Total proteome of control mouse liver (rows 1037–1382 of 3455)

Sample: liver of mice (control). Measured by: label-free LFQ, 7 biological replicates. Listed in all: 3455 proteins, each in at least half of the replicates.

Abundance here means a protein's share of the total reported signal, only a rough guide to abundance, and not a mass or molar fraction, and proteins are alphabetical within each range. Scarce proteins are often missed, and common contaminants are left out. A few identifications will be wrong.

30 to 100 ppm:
  ATP-binding cassette sub-family A member 6 (Abca6)
  sn-1-specific diacylglycerol lipase ABHD11 (Abhd11)
  Acetyl-CoA carboxylase 2 (Acacb)
  Acyl-CoA dehydrogenase family member 10 (Acad10)
  Complex I assembly factor ACAD9, mitochondrial (Acad9)
  Acetyl-CoA acetyltransferase, cytosolic (Acat2)
  Acyl-coenzyme A thioesterase 2, mitochondrial (Acot2)
  Low molecular weight phosphotyrosine protein phosphatase (Acp1)
  Long-chain-fatty-acid--CoA ligase 4 (Acsl4)
  Aminoacylase-1 (Acy1)
  All-trans-retinol dehydrogenase [NAD(+)] ADH4 (Adh4)
  Acireductone dioxygenase (Adi1)
  Adenylosuccinate lyase (Adsl)
  ATPase family gene 2 protein homolog A (Afg2a)
  Mitochondrial inner membrane m-AAA protease component AFG3L2 (Afg3l2)
  Activator of 90 kDa heat shock protein ATPase homolog 1 (Ahsa1)
  Aldo-keto reductase family 1 member B1 (Akr1b1)
  Aldose reductase-related protein 2 (Akr1b8)
  THO complex subunit 4 (Alyref/Alyref2)
  Protein AMBP (Ambp)
  Aminopeptidase N (Anpep)
  Aldehyde oxidase 1 (Aox1)
  AP-3 complex subunit beta-1 (Ap3b1)
  Acylamino-acid-releasing enzyme (Apeh)
  DNA repair nuclease/redox regulator APEX1 (Apex1)
  Methylthioribulose-1-phosphate dehydratase (Apip)
  Apolipoprotein A-IV (Apoa4)
  MICOS complex subunit Mic27 (Apool)
  ADP-ribosylation factor 5 (Arf5)
  ADP-ribosylation factor 6 (Arf6)
  ADP-ribosylation factor GTPase-activating protein 2 (Arfgap2)
  Actin-related protein 2/3 complex subunit 2 (Arpc2)
  Actin-related protein 2/3 complex subunit 3 (Arpc3)
  Actin-related protein 2/3 complex subunit 4 (Arpc4)
  Actin-related protein 2/3 complex subunit 5 (Arpc5)
  Acid ceramidase (Asah1)
  60 kDa lysophospholipase (Aspg)
  Aspartyl/asparaginyl beta-hydroxylase (Asph)
  Atlastin-2 (Atl2)
  ATP synthase F(0) complex subunit j, mitochondrial (Atp5mj)
  ATP synthase F(0) complex subunit k, mitochondrial (Atp5mk)
  V-type proton ATPase catalytic subunit A (Atp6v1a)
  V-type proton ATPase subunit B, brain isoform (Atp6v1b2)
  V-type proton ATPase subunit G 1 (Atp6v1g1)
  Methylglutaconyl-CoA hydratase, mitochondrial (Auh)
  BAG family molecular chaperone regulator 3 (Bag3)
  Gamma-butyrobetaine dioxygenase (Bbox1)
  Bleomycin hydrolase (Blmh)
  Transcription factor BTF3 (Btf3)
  Complement component C8 alpha chain (C8a)
  Carbonic anhydrase 5A, mitochondrial (Ca5a)
  Calcyclin-binding protein (Cacybp)
  Calpastatin (Cast)
  CD81 antigen (Cd81)
  Hsp90 co-chaperone Cdc37 (Cdc37)
  Protein CDV3 (Cdv3)
  Ceramide synthase 2 (Cers2)
  Carboxylic ester hydrolase (Ces2g)
  Coiled-coil-helix-coiled-coil-helix domain-containing protein 2 (Chchd2)
  Cysteine and histidine-rich domain-containing protein 1 (Chordc1)
  C-type lectin domain family 4 member F (Clec4f)
  Clathrin interactor 1 (Clint1)
  ATP-dependent Clp protease proteolytic subunit, mitochondrial (Clpp)
  ATP-dependent clpX-like chaperone, mitochondrial (Clpx)
  Calponin-3 (Cnn3)
  Coatomer subunit epsilon (Cope)
  COP9 signalosome complex subunit 4 (Cops4)
  Coatomer subunit zeta-1 (Copz1)
  Ubiquinone biosynthesis monooxygenase COQ6, mitochondrial (Coq6)
  Coronin-1C (Coro1c)
  Cold shock domain-containing protein E1 (Csde1)
  Exportin-2 (Cse1l)
  Chondroitin sulfate N-acetylgalactosaminyltransferase 2 (Csgalnact2)
  Casein kinase II subunit alpha (Csnk2a1)
  Cysteine and glycine-rich protein 3 (Csrp3)
  Pro-cathepsin H (Ctsh)
  Src substrate cortactin (Cttn)
  Cytochrome P450, family 2, subfamily c, polypeptide 67 (Cyp2c67)
  Cytochrome P450 3A25 (Cyp3a25)
  Cytochrome P450 4V2 (Cyp4v2)
  Lanosterol 14-alpha demethylase (Cyp51a1)
  Drebrin-like protein (Dbnl)
  Aromatic-L-amino-acid decarboxylase (Ddc)
  ATP-dependent RNA helicase DDX3X (Ddx3x/D1Pas1)
  D-glutamate cyclase, mitochondrial (Dglucy)
  Delta(24)-sterol reductase (Dhcr24)
  7-dehydrocholesterol reductase (Dhcr7)
  Dihydrofolate reductase (Dhfr)
  2-oxoadipate dehydrogenase complex component E1 (Dhtkd1)
  DnaJ homolog subfamily A member 3, mitochondrial (Dnaja3)
  DnaJ homolog subfamily B member 11 (Dnajb11)
  DnaJ homolog subfamily C member 11 (Dnajc11)
  Dynamin-2 (Dnm2)
  Dihydropyrimidinase-related protein 2 (Dpysl2)
  E3 ubiquitin-protein ligase DTX3L (Dtx3l)
  Dynein light chain 2, cytoplasmic (Dynll2)
  EH domain-containing protein 3 (Ehd3)
  Eukaryotic translation initiation factor 1A (Eif1a)
  Eukaryotic translation initiation factor 2A (Eif2a)
  Eukaryotic translation initiation factor 3 subunit E (Eif3e)
  Eukaryotic translation initiation factor 3 subunit F (Eif3f)
  Eukaryotic translation initiation factor 3 subunit G (Eif3g)
  Eukaryotic initiation factor 4A-II (Eif4a2)
  Eukaryotic translation initiation factor 5 (Eif5)
  Eukaryotic translation initiation factor 6 (Eif6)
  ELAV-like protein 1 (Elavl1)
  Elongin-C (Eloc)
  Endonuclease G, mitochondrial (Endog)
  Glutamyl aminopeptidase (Enpep)
  Ectonucleoside triphosphate diphosphohydrolase 5 (Entpd5)
  Protein 4.1 (Epb41)
  Endoplasmic reticulum aminopeptidase 1 (Erap1)
  Enhancer of rudimentary homolog (Erh)
  Endoplasmic reticulum resident protein 29 (Erp29)
  Eukaryotic peptide chain release factor subunit 1 (Etf1)
  Prothrombin (F2)
  Fatty acid-binding protein, intestinal (Fabp2)
  Acyl-CoA 6-desaturase (Fads2)
  Oxaloacetate tautomerase Fahd2a, mitochondrial (Fahd2a)
  Protein FAM136A (Fam136a)
  Protein FAM162A (Fam162a)
  rRNA 2'-O-methyltransferase fibrillarin (Fbl)
  NADPH:adrenodoxin oxidoreductase, mitochondrial (Fdxr)
  Fermitin family homolog 2 (Fermt2)
  Mitochondrial fission 1 protein (Fis1)
  Peptidyl-prolyl cis-trans isomerase FKBP1A (Fkbp1a)
  RNA-binding protein FUS (Fus)
  FYVE and coiled-coil domain-containing protein 1 (Fyco1)
  Galactokinase (Galk1)
  Glycine--tRNA ligase (Gars1)
  Trifunctional purine biosynthetic protein adenosine-3 (Gart)
  Hexokinase-4 (Gck)
  Glycine cleavage system H protein, mitochondrial (Gcsh)
  Guanine deaminase (Gda)
  Rab GDP dissociation inhibitor alpha (Gdi1)
  FAD-linked sulfhydryl oxidase ALR (Gfer)
  Vitamin K-dependent gamma-carboxylase (Ggcx)
  Gap junction beta-1 protein (Gjb1)
  Glutaredoxin-3 (Glrx3)
  Glutaredoxin-related protein 5, mitochondrial (Glrx5)
  Mannose-1-phosphate guanylyltransferase regulatory subunit alpha (Gmppa)
  GMP synthase [glutamine-hydrolyzing] (Gmps)
  Guanine nucleotide-binding protein G(I)/G(S)/G(T) subunit beta-2 (Gnb2)
  Guanine nucleotide-binding protein G(I)/G(S)/G(O) subunit gamma-5 (Gng5)
  Glucosamine 6-phosphate N-acetyltransferase (Gnpnat1)
  Glycerol-3-phosphate dehydrogenase, mitochondrial (Gpd2)
  Granulins (Grn)
  Glutathione S-transferase (Gsta1)
  Glutathione S-transferase theta-2 (Gstt2)
  H-2 class I histocompatibility antigen, Q10 alpha chain (H2-Q10)
  Very-long-chain (3R)-3-hydroxyacyl-CoA dehydratase 3 (Hacd3)
  Heme-binding protein 1 (Hebp1)
  Estradiol 17-beta-dehydrogenase 11 (Hsd17b11)
  Heat shock 70 kDa protein 1B (Hspa1b/Hspa1a)
  E3 ubiquitin-protein ligase HUWE1 (Huwe1)
  Isocitrate dehydrogenase [NAD] subunit gamma 1, mitochondrial (Idh3g)
  GTP-binding protein (Ifi47)
  Scaffold protein ILK (Ilk)
  Inosine-5'-monophosphate dehydrogenase 2 (Impdh2)
  Immunity-related GTPase family M protein 1 (Irgm1)
  Isochorismatase domain-containing protein 1 (Isoc1)
  Inositol-3-phosphate synthase 1 (Isyna1)
  Integrin beta-1 (Itgb1)
  Inter-alpha-trypsin inhibitor heavy chain H2 (Itih2)
  Iodotyrosine deiodinase 1 (Iyd)
  Junction plakoglobin (Jup)
  Kinesin-1 heavy chain (Kif5b)
  Galectin-1 (Lgals1)
  Legumain (Lgmn)
  Lamin-B1 (Lmnb1)
  Lamin-B2 (Lmnb2)
  Lon protease homolog 2, peroxisomal (Lonp2)
  Acyl-CoA:lysophosphatidylglycerol acyltransferase 1 (Lpgat1)
  Alpha-2-macroglobulin receptor-associated protein (Lrpap1)
  Leucine-rich repeat flightless-interacting protein 1 (Lrrfip1)
  Acyl-protein thioesterase 2 (Lypla2)
  Dual specificity mitogen-activated protein kinase kinase 2 (Map2k2)
  Microtubule-associated protein 4 (Map4)
  Mannose-binding protein A (Mbl1)
  Multiple coagulation factor deficiency protein 2 homolog (Mcfd2)
  Methionine aminopeptidase 1 (Metap1)
  Monoglyceride lipase (Mgll)
  Protein MIX23 (Mix23)
  Malectin (Mlec)
  Malonyl-CoA decarboxylase, mitochondrial (Mlycd)
  Mitochondrial pyruvate carrier 1 (Mpc1)
  Macrophage mannose receptor 1 (Mrc1)
  Methylthioribose-1-phosphate isomerase (Mri1)
  S-methyl-5'-thioadenosine phosphorylase (Mtap)
  Metaxin-1 (Mtx1)
  Murinoglobulin-2 (Mug2)
  Major urinary protein 17 (Mup17)
  Major urinary protein 3 (Mup3)
  Myb-binding protein 1A (Mybbp1a)
  Myosin regulatory light chain 12B (Myl12b)
  Alpha-soluble NSF attachment protein (Napa)
  ATP-dependent (S)-NAD(P)H-hydrate dehydratase (Naxd)
  NADH dehydrogenase [ubiquinone] 1 alpha subcomplex subunit 11 (Ndufa11)
  NADH dehydrogenase [ubiquinone] 1 alpha subcomplex subunit 2 (Ndufa2)
  NADH dehydrogenase [ubiquinone] 1 beta subcomplex subunit 1 (Ndufb1)
  NADH dehydrogenase [ubiquinone] 1 beta subcomplex subunit 11, mitochondrial (Ndufb11)
  NADH dehydrogenase [ubiquinone] 1 beta subcomplex subunit 5, mitochondrial (Ndufb5)
  NADH dehydrogenase [ubiquinone] 1 beta subcomplex subunit 6 (Ndufb6)
  NADH dehydrogenase [ubiquinone] 1 beta subcomplex subunit 8, mitochondrial (Ndufb8)
  NADH dehydrogenase [ubiquinone] 1 beta subcomplex subunit 9 (Ndufb9)
  NADH dehydrogenase [ubiquinone] iron-sulfur protein 7, mitochondrial (Ndufs7)
  Ribosome quality control complex subunit NEMF (Nemf)
  Cysteine desulfurase (Nfs1)
  Protein NipSnap homolog 3B (Nipsnap3b)
  Glycylpeptide N-tetradecanoyltransferase 1 (Nmt1)
  NAD(P) transhydrogenase, mitochondrial (Nnt)
  BOS complex subunit NOMO1 (Nomo1)
  Nucleolar protein 56 (Nop56)
  Probable aminopeptidase NPEPL1 (Npepl1)
  Nuclear protein localization protein 4 homolog (Nploc4)
  Nuclear migration protein nudC (Nudc)
  NAD-capped RNA hydrolase NUDT12 (Nudt12)
  Oxysterol-binding protein 1 (Osbp)
  Ubiquitin thioesterase OTUB1 (Otub1)
  3-oxoacyl-[acyl-carrier-protein] synthase, mitochondrial (Oxsm)
  Polyadenylate-binding protein (Pabpc4)
  Protein kinase C and casein kinase II substrate protein 3 (Pacsin3)
  Membrane progesterone receptor epsilon (Paqr9)
  Prenylcysteine oxidase 1 (Pcyox1)
  Programmed cell death protein 6 (Pdcd6)
  Pyridoxal-dependent decarboxylase domain-containing protein 1 (Pdxdc1)
  Phytanoyl-CoA dioxygenase domain-containing protein 1 (Phyhd1)
  Peptidyl-prolyl cis-trans isomerase NIMA-interacting 1 (Pin1)
  Phosphatidylinositol transfer protein beta isoform (Pitpnb)
  Presequence protease, mitochondrial (Pitrm1)
  Phosphomannomutase 2 (Pmm2)
  Mitochondrial-processing peptidase subunit alpha (Pmpca)
  Serum paraoxonase/lactonase 3 (Pon3)
  Peptidyl-prolyl cis-trans isomerase F, mitochondrial (Ppif)
  Protein phosphatase 1B (Ppm1b)
  Serine/threonine-protein phosphatase 2A catalytic subunit alpha isoform (Ppp2ca)
  Palmitoyl-protein thioesterase 1 (Ppt1)
  Guanine nucleotide-exchange factor SEC12 (Preb)
  Prolyl endopeptidase (Prep)
  cAMP-dependent protein kinase type II-alpha regulatory subunit (Prkar2a)
  Hydroxyproline dehydrogenase (Prodh2)
  Pre-mRNA-processing factor 19 (Prpf19)
  Ribose-phosphate pyrophosphokinase 1 (Prps1)
  Proteasome subunit beta type-5 (Psmb5)
  26S proteasome non-ATPase regulatory subunit 12 (Psmd12)
  26S proteasome non-ATPase regulatory subunit 14 (Psmd14)
  26S proteasome non-ATPase regulatory subunit 5 (Psmd5)
  26S proteasome non-ATPase regulatory subunit 9 (Psmd9)
  Phosphoserine phosphatase (Psph)
  Prostaglandin reductase 2 (Ptgr2)
  Prostaglandin reductase-3 (Ptgr3)
  Focal adhesion kinase 1 (Ptk2)
  Peptidyl-tRNA hydrolase 2, mitochondrial (Ptrh2)
  Uncharacterized protein C1orf50 homolog (Q5EBG8)
  Ras-related protein Rab-10 (Rab10)
  Ras-related protein Rab-11B (Rab11b/Rab11a)
  Ras-related protein Rab-18 (Rab18)
  Ras-related protein Rab-2A (Rab2a)
  Ras-related protein Rab-5C (Rab5c)
  Ras-related protein Rab-6A (Rab6a)
  Ran-specific GTPase-activating protein (Ranbp1)
  Ras-related protein Rap-1A (Rap1a)
  Serine hydrolase RBBP9 (Rbbp9)
  RNA binding motif protein, X-linked-like-1 (Rbmxl1)
  Retinol dehydrogenase 11 (Rdh11)
  RDH16 family member 1 (Rdh16f1)
  Cis-retinol/3alpha hydroxysterol short-chain dehydrogenase-like protein (Rdh16f2)
  All-trans-retinol 13,14-reductase (Retsat)
  Regulator of microtubule dynamics protein 2 (Rmdn2)
  Regulator of microtubule dynamics protein 3 (Rmdn3)
  Aminopeptidase B (Rnpep)
  RNA transcription, translation and transport factor protein (RTRAF)
  Protein S100-A9 (S100a9)
  Deoxynucleoside triphosphate triphosphohydrolase SAMHD1 (Samhd1)
  Small COPII coat GTPase SAR1A (Sar1a)
  Scavenger receptor class B member 1 (Scarb1)
  Lysosome membrane protein 2 (Scarb2)
  Sec1 family domain-containing protein 1 (Scfd1)
  Secernin-3 (Scrn3)
  Stromal cell-derived factor 2-like protein 1 (Sdf2l1)
  Protein transport protein Sec23B (Sec23b)
  SEC24 homolog C, COPII coat complex component (Sec24c)
  Translocation protein SEC63 homolog (Sec63)
  Septin-2 (Septin2)
  Alpha-1-antitrypsin 1-2 (Serpina1b)
  Antithrombin-III (Serpinc1)
  Protein SET (Set)
  Splicing factor 3A subunit 1 (Sf3a1)
  Splicing factor 3B subunit 1 (Sf3b1)
  Sideroflexin-2 (Sfxn2)
  Monocarboxylate transporter 1 (Slc16a1)
  Electrogenic aspartate/glutamate antiporter SLC25A12, mitochondrial (Slc25a12)
  Mitochondrial coenzyme A transporter SLC25A42 (Slc25a42)
  Solute carrier family 2, facilitated glucose transporter member 2 (Slc2a2)
  Band 3 anion transport protein (Slc4a1)
  Solute carrier organic anion transporter family member 1A1 (Slco1a1)
  SRA stem-loop-interacting RNA-binding protein, mitochondrial (Slirp)
  Small nuclear ribonucleoprotein-associated protein B (Snrpb/Snrpn)
  Small nuclear ribonucleoprotein Sm D2 (Snrpd2)
  Beta-1-syntrophin (Sntb1)
  Sorting nexin-3 (Snx3)
  Superoxide dismutase [Cu-Zn] (Sod1)
  Signal peptidase complex subunit 2 (Spcs2)
  Spermidine synthase (Srm)
  Signal recognition particle subunit SRP54 (Srp54)
  Signal recognition particle receptor subunit alpha (Srpra)
  Signal recognition particle receptor subunit beta (Srprb)
  Serine/arginine-rich splicing factor 7 (Srsf7)
  Lupus La protein homolog (Ssb)
  Translocon-associated protein subunit alpha (Ssr1)
  Translocon-associated protein subunit delta (Ssr4)
  Starch-binding domain-containing protein 1 (Stbd1)
  Stomatin-like protein 2, mitochondrial (Stoml2)
  Serine-threonine kinase receptor-associated protein (Strap)
  Small ubiquitin-related modifier 2 (Sumo2)
  Translational activator of cytochrome c oxidase 1 (Taco1)
  Tyrosine aminotransferase (Tat)
  Tubulin-specific chaperone A (Tbca)
  Transducin beta-like protein 2 (Tbl2)
  Tryptophan 2,3-dioxygenase (Tdo2)
  Threonine synthase-like 2 (Thnsl2)
  Mitochondrial import inner membrane translocase subunit TIM44 (Timm44)
  Transmembrane emp24 domain-containing protein 9 (Tmed9)
  Cell cycle control protein 50A (Tmem30a)
  Tropomyosin 1, alpha (Tpm1)
  Tropomyosin alpha-4 chain (Tpm4)
  Tripeptidyl-peptidase 1 (Tpp1)
  Nucleoprotein TPR (Tpr)
  Tetratricopeptide repeat protein 39C (Ttc39c)
  Twinfilin-1 (Twf1)
  Ubiquitin-conjugating enzyme E2 D3 (Ube2d3)
  Ubiquilin-1 (Ubqln1)
  Ubiquitin carboxyl-terminal hydrolase isozyme L3 (Uchl3/Uchl4)
  Ubiquitin-fold modifier-conjugating enzyme 1 (Ufc1)
  E3 UFM1-protein ligase 1 (Ufl1)
  Ubiquitin-fold modifier 1 (Ufm1)
  UDP-glucuronosyltransferase (Ugt1a6b)
  Beta-ureidopropionase (Upb1)
  Regulator of nonsense transcripts 1 (Upf1)
  Cytochrome b-c1 complex subunit 6, mitochondrial (Uqcrh)
  Uroporphyrinogen decarboxylase (Urod)
  Synaptic vesicle membrane protein VAT-1 homolog (Vat1)
  Vitamin K epoxide reductase complex subunit 1 (Vkorc1)
  Vacuolar protein sorting-associated protein 29 (Vps29)
  Vitronectin (Vtn)
  von Willebrand factor A domain-containing protein 5A (Vwa5a)